Title: Danio rerio si:dkey-40c11.2 (Si:dkey-40c11.2) [F1QWF1]

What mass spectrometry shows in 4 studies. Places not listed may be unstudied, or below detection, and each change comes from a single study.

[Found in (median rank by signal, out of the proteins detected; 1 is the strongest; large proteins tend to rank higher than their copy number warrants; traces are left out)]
- embryo: rank 2800 of 7700 (1 study)
- PAC2 cells: rank 2800 of 6400 (1 study)
- larval trunk: rank 3300 of 5700 (1 study)
- atrium: rank 3400 of 5300 (1 study)
- ventricle: rank 3400 of 5000 (1 study)